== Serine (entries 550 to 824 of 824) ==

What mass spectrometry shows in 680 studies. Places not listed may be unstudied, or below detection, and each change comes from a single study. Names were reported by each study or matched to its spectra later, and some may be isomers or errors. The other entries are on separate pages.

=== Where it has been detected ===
  dental plaque (microbial community with Homo sapiens)  1 study
  cecal microbiota (microbial community)  1 study
  open ocean surface seawater (microbial community)  1 study
  feces (microbial community with Canis lupus familiaris)  1 study
  lake water (microbial community)  1 study
  open ocean seawater (microbial community)  1 study
  cultured cells (microbial community)  1 study
  surface seawater (microbial community)  1 study

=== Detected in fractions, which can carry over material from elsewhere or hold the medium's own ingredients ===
  culture medium (Mus musculus)  3 studies
  culture medium (Homo sapiens)  2 studies
  HL-1 cells, culture medium (Mus musculus)  2 studies
  cultured cells, culture medium (Acinetobacter johnsonii)  1 study
  cultured cells, culture medium (Acinetobacter radioresistens)  1 study
  cultured cells, culture medium (Acutalibacter muris)  1 study
  cultured cells, culture medium (Akkermansia muciniphila)  1 study
  egg, polar extract (Apis mellifera)  1 study
  leaf, apoplastic fluid (Arabidopsis thaliana)  1 study
  cultured cells, culture medium (Bacteroides caecimuris)  1 study
  cultured cells, culture medium (Bifidobacterium animalis)  1 study
  cultured cells, culture medium (Blautia coccoides)  1 study
  cultured cells, culture medium (Clostridium innocuum)  1 study
  cultured cells, culture medium (Eggerthella lenta)  1 study
  cultured cells, culture medium (Enterocloster clostridioformis)  1 study
  cultured cells, culture medium (Escherichia coli)  1 study
  cultured cells, culture medium (Flavonifractor plautii)  1 study
  breast milk, fat fraction (Homo sapiens)  1 study
  breast milk, skim fraction (Homo sapiens)  1 study
  endometrial mesenchymal stem cells, culture medium (Homo sapiens)  1 study
  HT-29 cells, culture medium (Homo sapiens)  1 study
  Caco-2 cells, culture medium (Homo sapiens)  1 study
  cardiac fibroblasts, culture medium (Homo sapiens)  1 study
  BT-474 cells, culture medium (Homo sapiens)  1 study
  CAR-T cells, culture medium (Homo sapiens)  1 study
  erythrocyte culture medium, culture medium (Homo sapiens)  1 study
  erythrocyte culture medium, culture medium (Homo sapiens with Babesia divergens)  1 study
  lymphoblastoid cell lines, culture medium (Homo sapiens)  1 study
  neural progenitor cells, culture medium (Homo sapiens)  1 study
  cultured cells, culture medium (Limosilactobacillus reuteri)  1 study
  cultured cells, culture medium (Muribaculum intestinale)  1 study
  skeletal muscle, extramitochondrial buffer (Mus musculus)  1 study
  skeletal muscle, mitochondrial matrix (Mus musculus)  1 study
  C2C12 myotubes, culture medium (Mus musculus)  1 study
  heart interstitial fluid, interstitial fluid (Mus musculus)  1 study
  kidney interstitial fluid, interstitial fluid (Mus musculus)  1 study
  liver interstitial fluid, interstitial fluid (Mus musculus)  1 study
  lung interstitial fluid, interstitial fluid (Mus musculus)  1 study
  mesenchymal stem cells, cytosol (Mus musculus)  1 study
  mesenchymal stem cells, mitochondria (Mus musculus)  1 study
  brain, tissue homogenate supernatant (Mus musculus with Staphylococcus aureus)  1 study
  galea, tissue homogenate supernatant (Mus musculus with Staphylococcus aureus)  1 study
  periprosthetic tissue, tissue homogenate supernatant (Mus musculus with Staphylococcus aureus)  1 study
  cultured cells, culture medium (Streptococcus mutans)  1 study
  HEC-1-A cells, culture medium (Streptococcus pyogenes with Homo sapiens)  1 study
  cultured cells, culture medium (Turicimonas muris)  1 study
  cultured cells, culture medium (Veillonella parvula)  1 study
  reactor water, culture medium (microbial community)  1 study

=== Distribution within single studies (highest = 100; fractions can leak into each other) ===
  Canis lupus familiaris: duodenum 100, ileum 19, colon 2, rectum 2
  Canis lupus familiaris: duodenum 100, ileum 23, colon 1, rectum 1
  Mus musculus: kidney interstitial fluid interstitial fluid 100, heart interstitial fluid interstitial fluid 86, lung interstitial fluid interstitial fluid 45, liver interstitial fluid interstitial fluid 24
  Homo sapiens: HK-2 cells 100, 786-M2A cells 16, 786-M1A cells 13, 786-O cells 11

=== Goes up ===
  Idh3b siRNA vs control siRNA, day 7 of differentiation — mouse 3T3-L1 cells — 1.6x (n=3)
  vemurafenib-resistant vs parental — human A375 melanoma cells — 2.1x (n=4)
  glutamine deprivation (24 h) vs untreated — human BIN-67 ovarian cancer cells — 10x (n=4)
  vertical sleeve gastrectomy vs sham surgery, both fasted overnight — blood plasma of rats after vertical sleeve gastrectomy vs blood plasma of rats after sham surgery — 2x (n=6)
  vertical sleeve gastrectomy vs sham surgery, both refed for 2 hours — blood plasma of rats after vertical sleeve gastrectomy vs blood plasma of rats after sham surgery — 1.9x (n=6)
  lung squamous cell carcinoma vs healthy controls — blood plasma of adult humans — 2.1x (n=31)
  LPS + IFN-gamma (18 h) vs untreated, in wild-type cells — bone marrow-derived macrophages from mice — 2.3x (n=4)
  LPS + IFN-gamma (18 h) vs untreated, in Hif1a knockout cells — bone marrow-derived macrophages from mice — 1.5x (n=4)
  workers aged 1 day vs newly emerged workers — brains of honeybee workers — 1.6x (n=15)
  workers aged 3 days vs newly emerged workers — brains of honeybee workers — 1.8x (n=15)
  workers aged 5 days vs newly emerged workers — brains of honeybee workers — 1.8x (n=15)
  bleomycin (1 week) vs saline — bronchoalveolar lavage fluid of adult male C57BL/6 mice — 1.9x (n=6)
  20 mM dimethylmalonate vs untreated — human BT-474 breast cancer cells — 1.7x (n=3)
  40 µM Fasnall vs vehicle — human BT-474 breast cancer cells — 1.8x (n=3)
  Sirt2 knockout vs wild type — CD8+ T cells purified from mouse spleen and stimulated with anti-CD3 for 72 h — 1.8x (n=4)
  streptomycin treatment vs untreated — cecal contents of adult C57BL/6 mice — 3.2x (n=4)
  vancomycin vs placebo, both on high-fat diet — cecal contents of 129S1/SvImJ mice — 2.5x (n=4)
  DSS colitis (1.5% DSS for 5 days) vs control — cecal contents of C57BL/6 mice — 1.9x (n=5)
  ampicillin vs vehicle, both with mock gavage — cecum tissue of 8-week-old female C57BL/6J mice — 2x (n=5)
  LPM virulence-inducing medium (20 h) vs LB rich medium — Salmonella Typhimurium ATCC 14028 cells grown in Luria-Bertani medium — 2x (n=3)
  LPM 20 h vs LPM 4 h — Salmonella Typhimurium ATCC 14028 cells grown in Luria-Bertani medium — 2.1x (n=3)
  ridA knockout vs wild type — Salmonella enterica serovar Typhimurium cells grown in M9 minimal medium — 1.7x (n=6)
  ridA Rid2 Rid7 triple knockout vs wild type — Salmonella enterica serovar Typhimurium cells grown in M9 minimal medium — 2.1x (n=6)
  ridA Rid2 Rid7 triple knockout vs wild type — Salmonella enterica cells grown in M9 minimal medium — 1.9x (n=6)
  pSymA and pSymB double deletion vs wild type — intracellular metabolites of Sinorhizobium meliloti Rm2011 cells grown in M9 minimal medium with sucrose — 2.3x (n=5)
  VISA mutant 3 vs parent strain MM66 — cells of Staphylococcus aureus hVISA strain MM66 — 2.1x (n=3)
  codY mutant vs wild type, 6 h — Staphylococcus aureus UAMS-1 cells grown in TSB with 14 mM glucose — 1.6x (n=3)
  4 h methionine removal vs 0 h (methionine-supplemented) — met6 knockout Saccharomyces cerevisiae CEN.PK cells — 2.2x (n=3)
  15 h methionine removal vs 0 h (methionine-supplemented) — met6 knockout Saccharomyces cerevisiae CEN.PK cells — 2.3x (n=3)
  PolG D256A mutant vs wild-type PolG tumor-derived cell lines — culture medium conditioned by mouse non-small-cell lung cancer tumor-derived cell lines — 8.4x (n=4)
  5 nM rotenone vs vehicle (DMSO) — whole zebrafish embryos at 48 h post-fertilization — 2x (n=3)
  exclusive enteral nutrition diet vs omnivore diet — stool of healthy adult volunteers — 1.6x (n=10)
  week 2 vs week 1 after diagnosis — stool of people with primary Clostridioides difficile infection — 1.6x (n=46)
  week 4 vs week 1 after diagnosis — stool of people with primary Clostridioides difficile infection — 1.7x (n=36)
  high-cellulose purified diet with 8% inulin vs low-fiber purified diet, both with anti-PD-1 — feces of female C57BL/6J mice bearing subcutaneous tumors — 2.8x (n=6)
  Fh1 knockout vs Fh1fl/fl, both with non-targeting siRNA — mouse Fh1-/- kidney-derived cell clones CL1 and CL19 vs mouse Fh1fl/fl kidney-derived cells — 2.6x (n=5)
  high temperature vs control temperature, 7 days — flag leaves of bread wheat cultivar Sonalika — 13x (n=6)
  muscle insulin receptor and IGF-1 receptor double knockout vs control, both saline-treated — gastrocnemius muscle of mice — 1.6x (n=6)
  CHCHD10 S55L mutant vs wild type at 125 days — heart tissue of mice — 2x (n=6)
  CHCHD10 S55L mutant vs wild type at 225 days — heart tissue of mice — 2.2x (n=5)
  TB-peptide after LPS vs LPS alone (3 mg/kg LPS, 18 h) — hearts of young adult (10-week-old) male C57BL/6J mice — 1.7x (n=6)
  CHCHD10 S59L/+ knock-in vs wild type — heart of symptomatic mice — 1.7x (n=12)
  Rev-erbα/β cardiomyocyte knockout vs wild type, both on chow diet — heart ventricle of male mice — 3.2x (n=3)
  20 mM N-methyl-arginine vs PBS vehicle, in sgTomato control cells — human HEK293 cells grown in DMEM with 10% dialyzed FBS — 1.5x (n=3)
  20 mM N-methyl-arginine vs PBS vehicle, in ALDH7A1 knockout cells — human HEK293 cells grown in DMEM with 10% dialyzed FBS — 1.5x (n=3)
  SDHB knockout vs wild type — human HEK293T cells — 3.2x (n=6)
  UQCRC1 knockout vs wild type — human HEK293T cells — 8.4x (n=6)
  BAY 2402234 vs DMSO, in IDH1 R132H cells — human HOG oligodendroglioma cells expressing IDH1 R132H — 1.5x (n=8)
  1000 nM methotrexate (24 h) vs vehicle — human K562 cells — 2.7x (n=10)
  100 nM vs 2,000 nM folic acid, vehicle — human K562 cells — 2.4x (n=3)
  100 nM folic acid vs 2000 nM folic acid — human K562 cells — 3.6x (n=3)
  SHIN1 (1.25 uM, 48 h) vs vehicle, both in 2000 nM folic acid — human K562 cells — 6.7x (n=3)
  100 nM vs 2000 nM folic acid for 48 h — human K562 cells — 1.9x (n=3)
  50 nM vs 2000 nM folic acid for 48 h — human K562 cells — 2.2x (n=3)
  20 nM vs 2000 nM folic acid for 48 h — human K562 cells — 2.4x (n=3)
  0 nM vs 2000 nM folic acid for 48 h — human K562 cells — 2.7x (n=3)
  240 min vs baseline of perfusion, warm ischemia kidneys — perfusate of isolated pig kidneys perfused normothermically with autologous whole blood — 11x (n=6)
  4 h of perfusion vs baseline in control kidneys — red blood cell based perfusate of isolated normothermically perfused pig kidneys — 61x (n=3)
  4 h of perfusion vs baseline in warm ischemia kidneys — red blood cell based perfusate of isolated normothermically perfused pig kidneys — 29x (n=3)
  4 h of perfusion vs baseline in cold ischemia kidneys — red blood cell based perfusate of isolated normothermically perfused pig kidneys — 34x (n=4)
  60 min of perfusion vs baseline, kidneys donated after circulatory death — perfusate of normothermically perfused human kidneys donated after circulatory death and not used for transplantation — 14x (n=4)
  2 h of perfusion vs baseline, kidneys donated after circulatory death — perfusate of normothermically perfused human kidneys donated after circulatory death and not used for transplantation — 27x (n=4)
  4 h of perfusion vs baseline, kidneys donated after circulatory death — perfusate of normothermically perfused human kidneys donated after circulatory death and not used for transplantation — 46x (n=4)
  olaparib (320 uM, 24 h) vs untreated — human Kuramochi ovarian cancer cells, drug-naive parental — 1.7x (n=3)
  CID661578 (10 µM, 24 h) vs DMSO — whole 5 dpf zebrafish larvae (pools of 10) — 1.6x (n=6)
  green LED (524 nm) vs white fluorescent light, 1 day at 300 µmol/(m2 s) — third leaf of red leaf lettuce (cv. Banchu Red Fire) seedlings grown hydroponically — 1.6x (n=5)
  drought for 12 days vs well-watered, hda6 mutant — rosette leaves of 3-week-old Arabidopsis thaliana Col-0 (DR5 line) plants — 2.1x (n=5)
  M-CMV infection (white chlorosis stage) vs uninfected control — leaves of Nicotiana tabacum (White Burley) plants — 4.2x (n=4)
  Cochliobolus heterostrophus inoculation vs mock, both at 28°C — leaves of 14-day-old maize plants — 1.9x (n=6)
  Cochliobolus heterostrophus inoculation vs mock, both after heat stress and return to 28°C — leaves of 14-day-old maize plants — 2.3x (n=4)
  involution day 2 vs lactation day 10 — liver of female rats — 2.2x (n=5)
  day 1 vs day 7 after birth — liver of C57BL/6 mice — 1.6x (n=3)
  iron dextran infusion vs saline infusion, without irradiation — liver of adult mice — 1.8x (n=4)
  TCDD (30 µg/kg) vs vehicle in wild-type mice — liver of male wild-type C57BL/6N mice — 2.3x (n=5)
  TCDD (30 µg/kg) vs vehicle in PkmΔDRE mice — liver of male Pkm DRE-deletion (PkmΔDRE) mice — 4.4x (n=5)
  100 nM folic acid vs 2,000 nM folic acid, both with vehicle — mouse erythroleukemia (MEL) cells — 3.8x (n=3)
  inosine vs vehicle, both in 2,000 nM folic acid — mouse erythroleukemia (MEL) cells — 1.5x (n=3)
  100 nM folic acid vs 2000 nM folic acid, both with vehicle — mouse erythroleukemia (MEL) cells — 1.9x (n=3)
  AICAR (500 nM) vs vehicle, both in 2000 nM folic acid — mouse erythroleukemia (MEL) cells — 3.3x (n=3)
  SHIN1 (1.25 uM) vs vehicle, both in 2000 nM folic acid — mouse erythroleukemia (MEL) cells — 13x (n=3)
  100 nM folic acid for 2 days vs 2,000 nM folic acid — mouse erythroleukemia (MEL) cells in culture — 17x (n=4)
  100 nM folic acid for 4 days vs 2,000 nM folic acid — mouse erythroleukemia (MEL) cells in culture — 21x (n=4)
  100 nM folic acid for 6 days vs 2,000 nM folic acid — mouse erythroleukemia (MEL) cells in culture — 31x (n=3)
  100 nM folic acid for 8 days vs 2,000 nM folic acid — mouse erythroleukemia (MEL) cells in culture — 33x (n=3)
  100 nM vs 2000 nM folic acid, both with vehicle — mouse erythroleukemia (MEL) cells — 1.5x (n=4)
  BCS vs vehicle — human NALM6 leukemia cells — 2.4x (n=3)
  pollination vs no pollination at 2 days after anthesis, wild type — ovaries of Micro-Tom tomato plants — 1.9x (n=6)
  procera mutant vs wild type, 2 days after anthesis, no pollination — ovaries of Micro-Tom tomato plants — 2.8x (n=6)
  melanized pupae vs red-eye pupae — whole pupae of the alfalfa leafcutting bee Megachile rotundata — 1.5x (n=20)
  soaked 5 h vs control (unsoaked) seeds — seeds of cowpea (Vigna unguiculata) — 1.8x (n=3)
  germinated 24 h (30 °C, 6 h light, 110% water) vs soaked 5 h — seeds of cowpea (Vigna unguiculata) — 32x (n=3)
  35 °C vs 25 °C germination, both dark and 80% water — seeds of cowpea (Vigna unguiculata) — 8.6x (n=3)
  35 °C vs 25 °C germination, both 12 h light and 140% water — seeds of cowpea (Vigna unguiculata) — 1.6x (n=3)
  early imbibition at 25°C (12 h) vs dry seeds — seeds of Lens culinaris cv. Anicia — 22x (n=3)
  late (24 h) vs early (12 h) imbibition at 25°C — seeds of Lens culinaris cv. Anicia — 5.6x (n=3)
  early imbibition at 30°C (8 h) vs dry seeds — seeds of Lens culinaris cv. Anicia — 28x (n=3)
  late (24 h) vs early (8 h) imbibition at 30°C — seeds of Lens culinaris cv. Anicia — 3.9x (n=3)
  Ky-2 vs untreated, no NaCl — whole seedlings of Arabidopsis thaliana Col-0 grown in liquid culture — 2.3x (n=3)
  acc1-5 mutant vs wild type — 12-day-old Arabidopsis thaliana Col-0 seedlings — 2.1x (n=7)
  BCS vs vehicle — human SEM leukemia cells — 1.6x (n=3)
  pyruvate and uridine vs vehicle, in SLC31A1 knockout cells — human SEM leukemia cells expressing Cas9 and an SLC31A1-targeting sgRNA — 1.5x (n=3)
  combined drought and nitrogen deficiency vs well watered nitrogen sufficient — shoots of Arabidopsis thaliana accession Col-0 — 1.5x (n=8)
  muscle insulin receptor and IGF-1 receptor double knockout vs control — skeletal muscle of mice — 2.2x (n=6)
  8 Gy irradiation vs not irradiated, both saline-infused — spleen of mice — 1.6x (n=4)
  9 Gy irradiation vs not irradiated, both saline-infused — spleen of mice — 1.5x (n=4)
  10 Gy irradiation vs not irradiated, both saline-infused — spleen of mice — 1.5x (n=4)
  11 Gy irradiation vs not irradiated, both saline-infused — spleen of mice — 1.7x (n=4); this study has 2 more such comparisons
  96 h incubation with 13C7,15N-homarine vs T0 with 13C7,15N-homarine — particulate microbial community from surface seawater at an equatorial North Pacific station near 2.6°N — 2x (n=3)
  E8I-Cre ATF4 transgene expression vs no-Cre control — CD3/CD28-activated OT-1 T cells from mouse splenocytes — 2.2x (n=4)
  sodium fluoroacetate (500 µM, 3 d) vs solvent control — Toxoplasma gondii tachyzoites grown in human myotube cultures and filter-purified — 1.6x (n=3)
  22 h cold ischemia vs no ischemia, urine from second hour of perfusion — urine from isolated normothermically perfused pig kidneys — 4.1x (n=6)

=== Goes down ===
  MDI differentiation day 2 vs undifferentiated — mouse 3T3-L1 cells — 3.8x (n=3)
  MDI differentiation day 4 vs undifferentiated — mouse 3T3-L1 cells — 17x (n=3)
  MDI differentiation day 8 vs undifferentiated — mouse 3T3-L1 cells — 15x (n=3)
  786-M1A ccRCC cells vs HK2 renal epithelial cells — human 786-M1A clear cell renal carcinoma metastatic cells cultured in Plasmax with 2.5% FBS vs human HK2 renal proximal tubule epithelial cells cultured in Plasmax with 2.5% FBS — 5.3x (n=12)
  786-M2A ccRCC cells vs HK2 renal epithelial cells — human 786-M2A clear cell renal carcinoma metastatic cells cultured in Plasmax with 2.5% FBS vs human HK2 renal proximal tubule epithelial cells cultured in Plasmax with 2.5% FBS — 4.6x (n=12)
  786-O ccRCC cells vs HK2 renal epithelial cells — human 786-O clear cell renal carcinoma cells cultured in Plasmax with 2.5% FBS vs human HK2 renal proximal tubule epithelial cells cultured in Plasmax with 2.5% FBS — 6.7x (n=12)
  ranolazine vs no ranolazine in vemurafenib-resistant cells — human A375 melanoma cells — 1.6x (n=4)
  septic shock vs ambulatory controls — plasma from adult humans — 2.2x (n=19)
  lysine alpha-oxidase (150 U/kg, 7 h) vs PBS — blood plasma of Aldh7a1-/- mice fed a 0.9% lysine diet — 1.6x (n=3)
  trauma patients vs healthy volunteers — serum from adult volunteers vs serum from healthy adult volunteers — 1.9x (n=6)
  4 days after weaning vs at weaning, in calm male calves — serum of Brahman calves — 2x (n=5)
  4 h fast vs fed, SIRT1 overexpression — serum of 15-month-old male mice — 2x (n=7)
  4 h fast vs fed, SIRT6 overexpression — serum of 15-month-old male mice — 1.8x (n=6)
  8% hypoxia for 2 days vs normoxia — serum of mice — 1.5x (n=8)
  sepsis-induced direct ARDS vs non-ARDS controls — serum of human adults — 1.7x (n=30)
  TgLC vs TgL mice after tamoxifen, both fed — serum of adult mice — 1.7x (n=4)
  STZ plus high-fat diet (STAM) vs control at 7 weeks of age — serum of male C57BL/6 STAM-model mice at 7 weeks of age — 1.7x (n=5)
  serine-free vs serine-replete medium, in wild-type cells — activated CD8+ T cells from mouse spleen and lymph nodes, cultured in vitro — 3.9x (n=3)
  GOT1 knockout vs wild type, in serine-replete medium — activated CD8+ T cells from mouse spleen and lymph nodes, cultured in vitro — 1.7x (n=3)
  serine-free vs serine-replete medium, in GOT1 knockout cells — activated CD8+ T cells from mouse spleen and lymph nodes, cultured in vitro — 5.1x (n=3)
  GOT1 knockout vs wild type, in serine-free medium — activated CD8+ T cells from mouse spleen and lymph nodes, cultured in vitro — 2.3x (n=3)
  metronidazole vs placebo, both on high-fat diet — cecal contents of 129S1/SvImJ mice — 1.9x (n=4)
  metronidazole vs placebo, both on high-fat diet — cecal contents of C57BL/6J mice — 3.4x (n=4)
  five-member bacterial community vs germ-free — cecal contents of adult male Swiss Webster mice — 2x (n=9)
  six-member bacterial community vs germ-free — cecal contents of adult male Swiss Webster mice — 1.7x (n=9)
  conventional microbiota vs germ-free — cecal contents of adult male Swiss Webster mice — 1.6x (n=3)
  Bacteroides thetaiotaomicron mono-colonization vs germ-free — cecal contents of adult male Swiss Webster mice — 2.1x (n=4); this study has 2 more such comparisons
  simplified microbiota colonization vs germ-free — cecum content of 12-week-old mice — 12x (n=8)
  SPF microbiota colonization vs germ-free — cecum content of 12-week-old mice — 19x (n=7)
  fiber-rich vs fiber-free diet, both colonized with 14SM — cecal contents of BALB/c mice colonized with a 14-member synthetic human gut microbiota — 2.4x (n=4)
  14SM colonization vs germ-free, both on fiber-free diet — cecal contents of BALB/c mice colonized with a 14-member synthetic human gut microbiota vs cecal contents of germ-free BALB/c mice — 3.2x (n=4)
  14SM colonization vs germ-free, both on fiber-rich diet — cecal contents of BALB/c mice colonized with a 14-member synthetic human gut microbiota vs cecal contents of germ-free BALB/c mice — 3.8x (n=4)
  Fragile X syndrome vs typically developing — postmortem cortex of adult human males — 1.8x (n=6)
  concanamycin A vs DMSO, wild-type — Saccharomyces cerevisiae cells grown in YPAD medium — 2.3x (n=4)
  rapamycin vs DMSO, wild-type — Saccharomyces cerevisiae cells grown in YPAD medium — 6.4x (n=4)
  rapamycin vs DMSO, gem1 knockout — Saccharomyces cerevisiae cells grown in YPAD medium — 1.9x (n=4)
  concanamycin A vs DMSO, vps27 knockout — Saccharomyces cerevisiae cells grown in SD medium with leucine — 1.5x (n=4)
  ccpA mutant vs wild type, 3 h — Staphylococcus aureus UAMS-1 cells grown in TSB with 14 mM glucose — 2.3x (n=3)
  Enterococcus faecalis culture vs uninoculated medium — culture supernatant of Enterococcus faecalis grown anaerobically in modified BHI broth vs uninoculated modified BHI broth processed like culture supernatants — 19x (n=4)
  Flavonifractor plautii culture vs uninoculated medium — culture supernatant of Flavonifractor plautii grown anaerobically in modified BHI broth vs uninoculated modified BHI broth processed like culture supernatants — 2.4x (n=4)
  curcumin vs untreated, 24 h anaerobic growth in TSB — Porphyromonas gingivalis ATCC 33277 cells grown in TSB — 1.6x (n=3)
  48 h vs 6 h of growth in BHI-R medium — anaerobic liquid cultures of Eggerthella lenta (cells and medium) — 19x (n=3)
  48 h vs 6 h of growth in CHG-R medium — anaerobic liquid cultures of Eggerthella lenta (cells and medium) — 5.9x (n=3)
  48 h vs 6 h of growth in CHG medium — anaerobic liquid cultures of Fusobacterium nucleatum (cells and medium) — 150x (n=3)
  48 h vs 6 h of growth in Gifu medium — anaerobic liquid cultures of Fusobacterium nucleatum (cells and medium) — 78x (n=3)
  48 h vs 6 h of growth in Mega medium — anaerobic liquid cultures of Fusobacterium nucleatum (cells and medium) — 190x (n=3)
  high-dose P-SSP7 infection vs no virus, 36 h — non-axenic Prochlorococcus MED4 cultures with associated heterotrophic bacteria — 2.2x (n=3)
  high-dose P-SSP7 infection vs no virus, 48 h — non-axenic Prochlorococcus MED4 cultures with associated heterotrophic bacteria — 3.5x (n=3)
  medium after 48 h of activated T cell culture vs blank medium at 48 h — culture medium conditioned by activated mouse OT-I CD8+ T cells vs cell culture medium without cells, incubated for 48 h — 1.6x (n=3)
  Bacteroides acidifaciens colonization vs germ-free — feces of germ-free C57BL/6 mice — 5.9x (n=4)
  Clostridia consortium colonization vs germ-free — feces of germ-free C57BL/6 mice — 5.8x (n=4)
  Escherichia coli colonization vs germ-free — feces of germ-free C57BL/6 mice — 25x (n=3)
  clindamycin with synbiotic (end of 21-day treatment) vs baseline — feces of healthy adult domestic shorthair research cats — 3.1x (n=7)
  conventional microbiota vs germ-free — feces of adult male Swiss Webster mice — 1.9x (n=3)
  Bacteroides thetaiotaomicron mono-colonization vs germ-free — feces of adult male Swiss Webster mice — 2x (n=4)
  Clostridium sporogenes mono-colonization vs germ-free — feces of adult male Swiss Webster mice — 1.8x (n=4)
  Citrobacter portucalensis mono-colonization vs germ-free — feces of adult male Swiss Webster mice — 3.7x (n=8)
  high temperature vs control temperature, 10 days — flag leaves of stay-green bread wheat genotype — 2x (n=6)
  day 5 workers vs newly emerged workers (day 0) — guts (crop removed) of Apis mellifera worker honeybees — 2.3x (n=15)
  nurse workers (days 7-10) vs newly emerged workers (day 0) — guts (crop removed) of Apis mellifera worker honeybees — 1.7x (n=15)
  experienced foragers vs newly emerged workers (day 0) — guts (crop removed) of Apis mellifera worker honeybees — 1.9x (n=11)
  human amylin transgenic (HIP) vs wild type — heart tissue of 1-year-old rats — 4.6x (n=8)
  ischemia-reperfusion injury vs no injury, in sedentary rats — hearts of Sprague-Dawley rats, ex vivo perfused — 2.7x (n=10)
  ischemia-reperfusion injury vs no injury, in exercise-trained rats — hearts of Sprague-Dawley rats, ex vivo perfused — 3.8x (n=8)
  LPS (1 mg/kg, 18 h) vs sham control — hearts of aged (24-month-old) male C57BL/6J mice — 1.7x (n=5)
  LPS (3 mg/kg, 18 h) vs sham control — hearts of young adult (10-week-old) male C57BL/6J mice — 2.2x (n=6)
  ML162 (10 µM, 2 h) vs DMSO — human HT1080 cells — 1.6x (n=3)
  RSL3 (10 µM, 2 h) vs DMSO — human HT1080 cells — 1.5x (n=3)
  SNAT2 knockout (no doxycycline) vs SNAT2 re-expressed (doxycycline) — mouse HY15549 iSNAT2 KPC pancreatic cancer cells (endogenous Slc38a2 deleted, dox-inducible human SLC38A2) — 2.2x (n=5)
  P. falciparum-infected vs uninfected red blood cells, both untreated — magnetically purified Plasmodium falciparum 3D7 trophozoite-infected human red blood cells vs uninfected human red blood cells — 5x (n=3, technical repeats)
  60 min warm ischemia vs no ischemia, after 240 min of perfusion — perfusate of isolated pig kidneys perfused normothermically with autologous whole blood — 1.6x (n=6)
  60 min warm ischemia vs no ischemia, after 60 min of perfusion — perfusate of isolated pig kidneys perfused normothermically with autologous whole blood — 3x (n=6)
  warm ischemia vs control kidneys, at 1 h of perfusion — red blood cell based perfusate of isolated normothermically perfused pig kidneys — 5.2x (n=3)
  drought for 14 days vs well-watered, hda6 mutant — rosette leaves of 3-week-old Arabidopsis thaliana Col-0 (DR5 line) plants — 2.5x (n=4)
  human amylin transgenic (HIP) vs wild type — liver of 1-year-old rats — 3x (n=10)
  day 21 vs day 7 after birth — liver of C57BL/6 mice — 3.3x (n=5)
  day 28 vs day 7 after birth — liver of C57BL/6 mice — 4.4x (n=5)
  day 56 vs day 7 after birth — liver of C57BL/6 mice — 5.9x (n=5)
  daytime feeding vs night feeding, collected at ZT23 — liver of adult male C57BL/6 mice — 1.6x (n=3)
  Fasnall (1 h) vs control — liver of adult female NSG mice — 2x (n=3)
  Fasnall (6 h) vs control — liver of adult female NSG mice — 2x (n=3)
  hyperoxia (>95% O2) vs room air, saline-treated — lungs of adult female C57BL/6 mice — 1.8x (n=3)
  ASCT2 (SLC1A5) knockout vs sgLuc control, both in low serine (50 uM) medium — human MCF7 breast cancer cells — 1.6x (n=3)
  Leishmania donovani infection (12 h) vs uninfected — human monocyte-derived macrophages differentiated with M-CSF — 3.2x (n=7)
  Leishmania donovani infection (36 h) vs uninfected — human monocyte-derived macrophages differentiated with M-CSF — 2.9x (n=5)
  3 °C and salinity 21 vs 0 °C and salinity 35 — particulate matter from incubated surface seawater microbial community, western Antarctic Peninsula — 2x (n=3)
  anticyclonic vs cyclonic eddy center, 10 m below deep chlorophyll maximum — suspended particulate matter from the North Pacific Subtropical Gyre collected on 0.2 um filters — 2x (n=3)
  BCS with CuCl2 rescue vs BCS alone — human SEM leukemia cells — 1.6x (n=3)
  SLC31A1 knockout vs control intergenic sgRNA, both expressing RFP — human SEM leukemia cells expressing RFP — 1.6x (n=3)
  CT26 tumor-bearing vs non-tumor-bearing — skeletal muscle of BALB/c mice — 1.6x (n=6)
  ASCL1-high neuroendocrine floaters vs ASCL1-low non-neuroendocrine stickers — small cell lung cancer cells derived from Rb1/Trp53 floxed (RP) mouse tumours — 1.6x (n=10)
  metformin treatment vs control — urine of healthy adult men — 1.6x (n=20)
  Ndufs4 knockout vs wild type — urine of fasted male mice — 1.5x (n=25)
  last week before death vs more than 12 weeks before death — urine of patients with lung cancer — 1.6x (n=26)
  PLX4720 (8 µM, 24 h) vs DMSO — human WM88 melanoma cells (BRAF-mutated, PLX4720-sensitive) — 2x (n=5)

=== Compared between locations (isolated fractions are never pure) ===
  cerebellum vs cerebral cortex, both 16 weeks old — Mus musculus — 1.8x lower (n=16)
  colon vs ileum — gastrointestinal tract samples of dogs — 8.7x lower (n=6)
  colon vs ileum — intestinal contents of healthy adult dogs — 8.4x lower (n=6)
  ileum vs duodenum — gastrointestinal tract samples of dogs — 4.1x lower (n=6)
  ileum vs duodenum — intestinal contents of healthy adult dogs — 4.6x lower (n=6)
  kidney vs heart — Mus musculus — 2.2x lower (n=8)
  liver vs heart — Mus musculus — 2.3x lower (n=8)
  liver vs heart interstitial fluid — Mus musculus interstitial fluid — 5.4x lower (n=8)
  tumor interstitial fluid vs plasma — Mus musculus — 6.3x higher (n=14)